Title: LPCAT3, Lysophosphatidylcholine acyltransferase 3, Sus scrofa

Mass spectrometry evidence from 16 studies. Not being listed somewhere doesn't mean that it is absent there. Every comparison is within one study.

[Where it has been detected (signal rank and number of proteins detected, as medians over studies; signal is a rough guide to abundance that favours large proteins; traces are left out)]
cecum; rank 1400 of 3500 (1 study)
jejunum; rank 1300 of 3500 (1 study)
proximal colon; rank 1400 of 3500 (1 study)
heart; rank 1300 of 2400 (1 study)
IPEC-J2 cells (Sus scrofa with Salmonella enterica); rank 1200 of 2100 (1 study)
liver; rank 2000 of 5600 (1 study)
pancreatic ductal organoids; rank 2500 of 8300 (1 study)
IPEC-J2 cells; rank 1300 of 2000 (1 study)
fermented sausage (Sus scrofa with Lactococcus lactis); rank 1200 of 1900 (1 study)
stomach fundus; rank 1400 of 2400 (1 study)
breast; rank 1300 of 2200 (1 study)
lung; rank 2100 of 4600 (1 study)
pituitary gland; rank 2600 of 6400 (1 study)
endometrium; rank 2500 of 5100 (1 study)
lung; rank 2900 of 6100 (1 study)
duodenum; rank 2200 of 3500 (1 study)
anterior pituitary cells; rank 3100 of 6400 (1 study)
longissimus dorsi muscle; rank 2800 of 5100 (1 study)
pancreas; rank 3600 of 6500 (2 studies, 2400 to 4800)

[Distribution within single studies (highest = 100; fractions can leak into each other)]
jejunum 100, proximal colon 62, distal colon 47

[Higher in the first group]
6 months vs 0 months old, large-body Lijiang pigs [longissimus dorsi muscle of large-body Lijiang pigs]: 4.4-fold (n=3)
6 months vs 0 months old, small-body Lijiang pigs [longissimus dorsi muscle of small-body Lijiang pigs]: 1.6-fold (n=3)

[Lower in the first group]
360 days vs 60 days of age [backfat of Ningxiang barrow pigs]: 1.3-fold (n=3)

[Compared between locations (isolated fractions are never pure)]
jejunum vs proximal colon [gastrointestinal mucus of adult pig]: 1.6-fold higher (n=3)